## Potassium channel subfamily K member 10 (KCNK10) in Homo sapiens [P57789]

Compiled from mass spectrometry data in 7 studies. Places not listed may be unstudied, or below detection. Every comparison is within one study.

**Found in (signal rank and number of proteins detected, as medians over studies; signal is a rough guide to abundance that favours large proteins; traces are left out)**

- NCI-H2030 cells	rank 2400 of 6200 (1 study)
- SK-MEL-2 cells	rank 3000 of 6600 (1 study)
- cerebral organoids	rank 3700 of 6800 (2 studies, 2400 to 5100)
- prefrontal cortex	rank 5800 of 8500 (1 study)

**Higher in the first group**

- CDS2 knockout vs control sgRNA, in human SK-MEL-2 melanoma cells: 1.9x (n=4)

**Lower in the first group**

- Ngn2-induced neurons (18 days) vs hiPSCs, in human hiPSC-derived Ngn2-induced neurons vs human hiPSCs: 13x (n=2)

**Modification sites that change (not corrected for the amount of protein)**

- S388 phosphorylation (P57789): 4 days vs 0 min of differentiation, in human pluripotent stem cells differentiating into cerebral organoids: 3.7x higher (n=4)
- S388 phosphorylation (P57789): 8 days vs 0 min of differentiation, in human pluripotent stem cells differentiating into cerebral organoids: 2.8x higher (n=4)
- Y479 phosphorylation (P57789): vvDD-IL2 vaccinia virus infection vs mock, in human PANC-1 pancreatic carcinoma cells: 1.5x higher (n=4)